# Arabidopsis thaliana At4g15520, tRNA/rRNA methyltransferase (SpoU) family protein

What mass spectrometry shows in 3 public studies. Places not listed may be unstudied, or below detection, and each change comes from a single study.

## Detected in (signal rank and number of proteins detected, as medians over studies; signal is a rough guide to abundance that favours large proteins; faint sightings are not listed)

- seedling  no. 4000 of 6100 (1 study)

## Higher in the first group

- 72 h white light vs 0 h (etiolated) [whole seedlings of Arabidopsis thaliana Col-0 grown 3 days in the dark]: 1.8x (n=3)

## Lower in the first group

- nitrogen starvation vs control with nitrogen, in atg5 knockout [Arabidopsis thaliana plants]: quantified only in atg5 control (n=4)